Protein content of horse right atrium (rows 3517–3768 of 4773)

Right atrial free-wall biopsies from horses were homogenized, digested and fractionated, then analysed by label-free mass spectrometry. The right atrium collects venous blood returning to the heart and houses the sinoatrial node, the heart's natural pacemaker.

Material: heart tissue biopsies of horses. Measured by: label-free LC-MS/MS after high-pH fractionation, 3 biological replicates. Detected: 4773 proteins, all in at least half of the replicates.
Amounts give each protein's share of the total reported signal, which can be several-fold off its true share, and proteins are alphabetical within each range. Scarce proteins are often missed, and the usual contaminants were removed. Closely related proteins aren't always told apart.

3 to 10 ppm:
ATP-binding cassette, sub-family D (ALD), member 3 (ABCD3); ATP-binding cassette, sub-family F (GCN20), member 3 (ABCF3); acyl-CoA synthetase long-chain family member 5 (ACSL5); adenylate cyclase 9 (ADCY9); ADP-dependent glucokinase (ADPGK); 1-acylglycerol-3-phosphate O-acyltransferase 1 (AGPAT1); angiotensin II receptor-associated protein (AGTRAP); alpha hemoglobin stabilizing protein (AHSP); AKT1 substrate 1 (proline-rich) (AKT1S1); ALG13, UDP-N-acetylglucosaminyltransferase subunit (ALG13); ankyrin repeat domain 16 (ANKRD16); adaptor-related protein complex 2, sigma 1 subunit (AP2S1); adaptor-related protein complex 4, epsilon 1 subunit (AP4E1); amyloid beta (A4) precursor-like protein 2 (APLP2); apolipoprotein D (APOD); Uncharacterized protein (ARGLU1); Rho GTPase activating protein 5 (ARHGAP5); Rho guanine nucleotide exchange factor (GEF) 11 (ARHGEF11); Rac/Cdc42 guanine nucleotide exchange factor (GEF) 6 (ARHGEF6).
ADP-ribosylation factor-like 8A (ARL8A); armadillo repeat containing 6 (ARMC6); autophagy related 9A (ATG9A); ATPase, Ca++ transporting, type 2C, member 1 (ATP2C1); ATP synthase mitochondrial F1 complex assembly factor 2 (ATPAF2); ataxin 10 (ATXN10); beta 1,3-galactosyltransferase-like (B3GLCT); breast carcinoma amplified sequence 2 (BCAS2); bridging integrator 1 (BIN1); biogenesis of lysosomal organelles complex-1, subunit 4, cappuccino (BLOC1S4); chromosome 17 open reading frame 59 (BORCS6); BSD domain containing 1 (BSDC1); chromosome 12 open reading frame 73 (C12orf73); chromosome 1 open reading frame 50 (C1orf50); cell adhesion molecule 3 (CADM3); calcium/calmodulin-dependent serine protein kinase (MAGUK family) (CASK); core-binding factor, beta subunit (CBFB); coiled-coil domain containing 186 (CCDC186); cell division cycle 37-like 1 (CDC37L1).
CEBPZ opposite strand (CEBPZOS); complement factor properdin (CFP); CGG triplet repeat binding protein 1 (CGGBP1); charged multivesicular body protein 4C (CHMP4C); chimerin 1 (CHN1); cytosolic iron-sulfur assembly component 1 (CIAO1); calmin (calponin-like, transmembrane) (CLMN); chloride channel, nucleotide-sensitive, 1A (CLNS1A); COMM domain containing 10 (COMMD10); crystallin, zeta (quinone reductase)-like 1 (CRYZL1); casein kinase 1, epsilon (CSNK1E); CUE domain containing 2 (CUEDC2); CWC15 spliceosome-associated protein (CWC15); cytochrome P450, family 20, subfamily A, polypeptide 1 (CYP20A1); cytochrome P450, family 7, subfamily B, polypeptide 1 (CYP7B1); death-associated protein kinase 3 (DAPK3); Uncharacterized protein (DCAF11); DEAD (Asp-Glu-Ala-Asp) box polypeptide 46 (DDX46); DEAH (Asp-Glu-Ala-His) box polypeptide 29 (DHX29).
DEAH (Asp-Glu-Ala-His) box helicase 30 (DHX30); DIS3 like 3-5 exoribonuclease 2 (DIS3L2); DnaJ (Hsp40) homolog, subfamily B, member 12 (DNAJB12); DnaJ (Hsp40) homolog, subfamily B, member 2 (DNAJB2); dedicator of cytokinesis 6 (DOCK6); dedicator of cytokinesis 9 (DOCK9); docking protein 7 (DOK7); deleted in primary ciliary dyskinesia homolog (mouse) (DPCD); dynein, light chain, LC8-type 1 (DYNLL1); dynein, light chain, Tctex-type 1 (DYNLT1); eukaryotic translation initiation factor 2B, subunit 5 epsilon, 82kDa (EIF2B5); Uncharacterized protein (ENSECAG00000004098); Uncharacterized protein (ENSECAG00000005359); Uncharacterized protein (ENSECAG00000008805); Peptidyl-prolyl cis-trans isomerase E (ENSECAG00000008955); Uncharacterized protein (ENSECAG00000009052); Uncharacterized protein (ENSECAG00000011652); Uncharacterized protein (ENSECAG00000013060); Uncharacterized protein (ENSECAG00000014674).
Uncharacterized protein (ENSECAG00000016754); Uncharacterized protein (ENSECAG00000023393); Uncharacterized protein (ENSECAG00000024771); epidermal growth factor receptor pathway substrate 8 (EPS8); ERGIC and golgi 3 (ERGIC3); endoplasmic reticulum lectin 1 (ERLEC1); Enah/Vasp-like (EVL); family with sequence similarity 160, member A2 (FAM160A2); fructose-1,6-bisphosphatase 2 (FBP2); Uncharacterized protein (FBXL8); F-box protein 7 (FBXO7); ferredoxin 1-like (FDX2); FK506 binding protein 11, 19 kDa (FKBP11); FK506 binding protein 9, 63 kDa (FKBP9); chromosome 7 open reading frame 55 (FMC1); formin-like 3 (FMNL3); forty-two-three domain containing 1 (FYTTD1); growth arrest and DNA-damage-inducible, gamma interacting protein 1 (GADD45GIP1); GRIP and coiled-coil domain containing 2 (GCC2).
GRINL1A complex locus 1 (GCOM1); gamma-glutamyl carboxylase (GGCX); glomulin, FKBP associated protein (GLMN); glyoxylate reductase 1 homolog (Arabidopsis) (GLYR1); guanosine monophosphate reductase 2 (GMPR2); golgi phosphoprotein 3 (coat-protein) (GOLPH3); 1-acylglycerol-3-phosphate O-acyltransferase 6 (GPAT4); glycerophosphocholine phosphodiesterase GDE1 homolog (S. cerevisiae) (GPCPD1); general transcription factor IIi (GTF2I); GTP-binding protein 8 (putative) (GTPBP8); hyaluronan binding protein 2 (HABP2); 2-hydroxyacyl-CoA lyase 1 (HACL1); chromosome 11 open reading frame 73 (HIKESHI); human immunodeficiency virus type I enhancer binding protein 1 (HIVEP1); heterogeneous nuclear ribonucleoprotein L-like (HNRNPLL); islet cell autoantigen 1, 69kDa (ICA1); immunoglobulin superfamily, member 3 (IGSF3); immunoglobulin superfamily containing leucine-rich repeat (ISLR); itchy E3 ubiquitin protein ligase (ITCH).
inositol 1,4,5-trisphosphate receptor, type 3 (ITPR3); Janus kinase 1 (JAK1); junctional adhesion molecule 3 (JAM3); kalirin, RhoGEF kinase (KALRN); potassium inwardly-rectifying channel, subfamily J, member 8 (KCNJ8); KIAA1161; KIAA1217; kinesin family member 13A (KIF13A); kelch-like family member 22 (KLHL22); kallikrein B, plasma (Fletcher factor) 1 (KLKB1); La ribonucleoprotein domain family, member 7 (LARP7); lipase maturation factor 1 (LMF1); lysophosphatidylcholine acyltransferase 3 (LPCAT3); lipin 1 (LPIN1); LSM12 homolog (S. cerevisiae) (LSM12); LSM4 homolog, U6 small nuclear RNA associated (S. cerevisiae) (LSM4); LSM5 homolog, U6 small nuclear RNA associated (S. cerevisiae) (LSM5); latent transforming growth factor beta binding protein 1 (LTBP1); mitogen-activated protein kinase kinase 6 (MAP2K6).
HSPE1-MOB4 readthrough (MOB4); monoacylglycerol O-acyltransferase 1 (MOGAT1); motile sperm domain containing 2 (MOSPD2); multiple PDZ domain protein (MPDZ); mitochondrial ribosomal protein L42 (MRPL42); metastasis associated 1 (MTA1); mevalonate kinase (MVK); myc target 1 (MYCT1); myosin, light chain 12A, regulatory, non-sarcomeric (MYL12A); N-6 adenine-specific DNA methyltransferase 1 (putative) (N6AMT1); N(alpha)-acetyltransferase 35, NatC auxiliary subunit (NAA35); neurofilament, light polypeptide (NEFL); nuclear factor I/A (NFIA); nuclear factor of kappa light polypeptide gene enhancer in B-cells 2 (p49/p100) (NFKB2); NOP56 ribonucleoprotein (NOP56); natriuretic peptide B (NPPB); Equus caballus nuclear receptor subfamily 3, group C, member 1 (glucocorticoid receptor) (NR3C1), mRNA. (NR3C1); NOP2/Sun RNA methyltransferase family, member 2 (NSUN2); nudix (nucleoside diphosphate linked moiety X)-type motif 18 (NUDT18).
nudix (nucleoside diphosphate linked moiety X)-type motif 6 (NUDT6); nuclear fragile X mental retardation protein interacting protein 2 (NUFIP2); nucleoporin 133kDa (NUP133); nucleoporin 153kDa (NUP153); nucleoporin 155kDa (NUP155); nucleoporin 98kDa (NUP98); oxysterol binding protein-like 3 (OSBPL3); OTU deubiquitinase 4 (OTUD4); chromosome 9 open reading frame 142 (PAXX); peroxisomal biogenesis factor 5 (PEX5); protein geranylgeranyltransferase type I, beta subunit (PGGT1B); phosphorylase kinase, gamma 2 (testis) (PHKG2); 5-phosphohydroxy-L-lysine phospho-lyase (PHYKPL); phosphatidylinositol 4-kinase, catalytic, alpha (PI4KA); GPI-anchor transamidase-like protein (PIGK); phosphatidylinositol glycan anchor biosynthesis, class S (PIGS); phosphatidylinositol-5-phosphate 4-kinase, type II, alpha (PIP4K2A); phospholipase C, gamma 2 (phosphatidylinositol-specific) (PLCG2); pleckstrin homology domain containing, family F (with FYVE domain) member 2 (PLEKHF2).
TMEM256-PLSCR3 readthrough (NMD candidate) (PLSCR3); pinin, desmosome associated protein (PNN); patatin-like phospholipase domain containing 2 (PNPLA2); patatin-like phospholipase domain containing 6 (PNPLA6); podocalyxin-like (PODXL); polymerase (RNA) II (DNA directed) polypeptide E, 25kDa (POLR2E); protein phosphatase 1, regulatory subunit 13B (PPP1R13B); prolylcarboxypeptidase (angiotensinase C) (PRCP); periaxin (PRX); proteasome (prosome, macropain) subunit, beta type, 10 (PSMB10); Uncharacterized protein (PSME3); polypyrimidine tract binding protein 3 (PTBP3); protein tyrosine kinase 2 beta (PTK2B); protein tyrosine phosphatase, non-receptor type 1 (PTPN1); protein tyrosine phosphatase, non-receptor type 12 (PTPN12); peroxidasin homolog (Drosophila) (PXDN); within bgcn homolog (Drosophila) (PYM1); RAB, member RAS oncogene family-like 6 (RABL6); ras-related C3 botulinum toxin substrate 3 (rho family, small GTP binding protein Rac3) (RAC3).
retinoic acid induced 14 (RAI14); RAN guanine nucleotide release factor (RANGRF); arginyl-tRNA synthetase 2, mitochondrial (RARS2); RNA binding motif protein 17 (RBM17); zinc finger, FYVE domain containing 20 (RBSN); family with sequence similarity 65, member A (RIPOR1); Uncharacterized protein (RPE); ribosomal protein S6 kinase, 70kDa, polypeptide 1 (RPS6KB1); store-operated calcium entry-associated regulatory factor (SARAF); squamous cell carcinoma antigen recognized by T cells (SART1); serine carboxypeptidase 1 (SCPEP1); SCY1-like 1 (S. cerevisiae) (SCYL1); SEC24 family member B (SEC24B); Sec61 beta subunit (SEC61B); sideroflexin 4 (SFXN4); SHANK3; solute carrier family 25 (mitochondrial thiamine pyrophosphate carrier), member 19 (SLC25A19); solute carrier family 25 (mitochondrial carrier (SLC25A25); solute carrier family 4 (anion exchanger), member 3 (SLC4A3).
Uncharacterized protein (SMAD2); small ArfGAP 1 (SMAP1); SWI/SNF related, matrix associated, actin dependent regulator of chromatin, subfamily a, member 2 (SMARCA2); sphingomyelin phosphodiesterase, acid-like 3B (SMPDL3B); synaptosomal-associated protein, 29kDa (SNAP29); small nuclear ribonucleoprotein polypeptide C (SNRPC); sorting nexin 16 (SNX16); SPRY domain containing 7 (SPRYD7); SRSF protein kinase 3 (SRPK3); serine racemase (SRR); serine/arginine-rich splicing factor 10 (SRSF10); slingshot protein phosphatase 3 (SSH3); syntaxin 17 (STX17); syntaxin 5 (STX5); Sad1 and UNC84 domain containing 1 (SUN1); suppressor of Ty 6 homolog (S. cerevisiae) (SUPT6H); ENTH domain containing 2 (TEPSIN); Uncharacterized protein (TIMM10B); translocase of inner mitochondrial membrane 17 homolog B (yeast) (TIMM17B).
transmembrane 6 superfamily member 1 (TM6SF1); transmembrane protein 245 (TMEM245); transmembrane protein 33 (TMEM33); transmembrane protein 70 (TMEM70); tumor necrosis factor, alpha-induced protein 8-like 3 (TNFAIP8L3); TNFAIP3 interacting protein 1 (TNIP1); translocase of outer mitochondrial membrane 7 homolog (yeast) (TOMM7); tubulin, gamma complex associated protein 2 (TUBGCP2); taxilin alpha (TXLNA); thioredoxin domain containing 15 (TXNDC15); ubiquitin-conjugating enzyme E2B (UBE2B); Uncharacterized protein (UMPS); UDP-glucuronate decarboxylase 1 (UXS1); WASHC5; WD repeat domain 5 (WDR5); WD repeat domain 73 (WDR73); WAS/WASL interacting protein family, member 1 (WIPF1); WD repeat domain, phosphoinositide interacting 1 (WIPI1); X-ray repair complementing defective repair in Chinese hamster cells 5 (double-strand-break rejoining) (XRCC5).
YTH domain family, member 3 (YTHDF3); zinc finger and BTB domain containing 8 opposite strand (ZBTB8OS); zinc finger, AN1-type domain 2B (ZFAND2B); Uncharacterized protein (ZFR); zinc finger, ZZ-type with EF-hand domain 1 (ZZEF1).